Saccharomyces cerevisiae Protein STB1 (STB1)

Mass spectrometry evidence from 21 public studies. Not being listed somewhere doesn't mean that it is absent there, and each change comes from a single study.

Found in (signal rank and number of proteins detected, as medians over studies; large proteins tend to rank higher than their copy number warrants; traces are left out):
cultured cells; #2400 of 4000 (11 studies, middle half 1900 to 2600)

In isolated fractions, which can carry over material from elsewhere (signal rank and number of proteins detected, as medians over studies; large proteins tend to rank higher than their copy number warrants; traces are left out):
cultured cells, chromatin; #1200 of 4600 (1 study)

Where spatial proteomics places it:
nucleus; yeast cells

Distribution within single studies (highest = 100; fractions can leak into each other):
fractions of cultured cells: 30 kDa filter retentate 100, 50 kDa filter retentate 30

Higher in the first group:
oleate vs glucose as carbon source, in whole cells of Saccharomyces cerevisiae strain BY4741: 1.8x (n=4)

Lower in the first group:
Zeocin vs untreated, in wild-type cells, in chromatin fraction of alpha-factor G1-arrested Saccharomyces cerevisiae cells: 1.3x (n=3)
2 h glycerol at 37°C vs glucose, wild type, in Saccharomyces cerevisiae BY4741 cells: 1.8x (n=4)
glucose starvation in SC medium for 20 h vs exponential growth in glucose medium, in haploid Saccharomyces cerevisiae cells grown in SCD medium: 1.9x (n=4)

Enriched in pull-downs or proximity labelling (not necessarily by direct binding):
DestniID-Odc1 proximity labeling vs empty-vector control, in streptavidin pull-downs of desthiobiotin-labeled proteins from Saccharomyces cerevisiae cells: quantified only in DestniID-Odc1 (n=3)

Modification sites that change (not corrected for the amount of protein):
S102 phosphorylation (P42845): nitrogen starvation vs exponential growth, wild type, in Saccharomyces cerevisiae wild-type cells grown in synthetic dextrose complete medium: 3.6x lower (n=6)
S102 phosphorylation (P42845): starvation vs exponential growth, in Saccharomyces cerevisiae BY4741 cells: quantified only in Exponential (n=2)
S124 phosphorylation (P42845): nitrogen starvation vs exponential growth, wild type, in Saccharomyces cerevisiae wild-type cells grown in synthetic dextrose complete medium: 1.7x lower (n=6)
S199 phosphorylation (P42845): starvation vs exponential growth, in Saccharomyces cerevisiae BY4741 cells: quantified only in Exponential (n=2)
S2 phosphorylation (P42845): nitrogen starvation vs exponential growth, wild type, in Saccharomyces cerevisiae wild-type cells grown in synthetic dextrose complete medium: 1.9x higher (n=6)
S253 phosphorylation (P42845): nocodazole mitotic arrest (90 min) vs early S-phase (30 min) after release from G1, in W303 Saccharomyces cerevisiae cells synchronized in G1 with alpha factor and released: 1.4x lower (n=3)
S253 phosphorylation (P42845): starvation vs exponential growth, in Saccharomyces cerevisiae BY4741 cells: 30x lower (n=2)
S256 phosphorylation (P42845): starvation vs exponential growth, in Saccharomyces cerevisiae BY4741 cells: quantified only in Exponential (n=2)
S343 phosphorylation (P42845): nitrogen starvation vs exponential growth, wild type, in Saccharomyces cerevisiae wild-type cells grown in synthetic dextrose complete medium: 2.8x lower (n=6)
S40 phosphorylation (P42845): nitrogen starvation vs exponential growth, wild type, in Saccharomyces cerevisiae wild-type cells grown in synthetic dextrose complete medium: 2.5x lower (n=6)
S413 phosphorylation (P42845): rim15 deletion vs wild type, both treated with rapamycin for 1 h, in Saccharomyces cerevisiae cells grown in synthetic dextrose complete medium: 2.7x lower (n=3)
S413 phosphorylation (P42845): nitrogen starvation vs exponential growth, wild type, in Saccharomyces cerevisiae wild-type cells grown in synthetic dextrose complete medium: 2.1x lower (n=6)
S72 phosphorylation (P42845): starvation vs exponential growth, in Saccharomyces cerevisiae BY4741 cells: quantified only in Exponential (n=2)
S89 phosphorylation (P42845): nocodazole mitotic arrest (90 min) vs early S-phase (30 min) after release from G1, in W303 Saccharomyces cerevisiae cells synchronized in G1 with alpha factor and released: 1.3x lower (n=3)
S89 phosphorylation (P42845): starvation vs exponential growth, in Saccharomyces cerevisiae BY4741 cells: quantified only in Exponential (n=2)
T122 phosphorylation (P42845): nitrogen starvation vs exponential growth, wild type, in Saccharomyces cerevisiae wild-type cells grown in synthetic dextrose complete medium: 3.5x lower (n=6)
T125 phosphorylation (P42845): nitrogen starvation vs exponential growth, wild type, in Saccharomyces cerevisiae wild-type cells grown in synthetic dextrose complete medium: 2.2x lower (n=6)
T125 phosphorylation (P42845): starvation vs exponential growth, in Saccharomyces cerevisiae BY4741 cells: 23x lower (n=2)
T209 phosphorylation (P42845): nitrogen starvation vs exponential growth, wild type, in Saccharomyces cerevisiae wild-type cells grown in synthetic dextrose complete medium: 2.8x lower (n=6)
T419 phosphorylation (P42845): starvation vs exponential growth, in Saccharomyces cerevisiae BY4741 cells: 2.2x higher (n=2)
T99 phosphorylation (P42845): heat shock vs exponential growth, both untreated, in Saccharomyces cerevisiae cells grown in SD medium: 6.5x lower (n=3)